**Adamts17 (ADAM metallopeptidase with thrombospondin type 1 motif 17), Mus musculus**

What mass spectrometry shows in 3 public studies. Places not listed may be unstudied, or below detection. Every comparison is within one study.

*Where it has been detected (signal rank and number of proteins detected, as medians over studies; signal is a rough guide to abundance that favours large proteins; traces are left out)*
cortical neurons | #5300 of 8600 (1 study)

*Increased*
Tmed6 knockdown vs control [mouse MIN6 pancreatic beta-cells]: 1.6x (n=4)

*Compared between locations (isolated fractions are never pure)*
lung vs liver, ZT7 [Mus musculus nuclear extract]: quantified only in Lung ZT7 (n=3)
lung vs liver, ZT10 [Mus musculus nuclear extract]: 3.5x higher (n=3)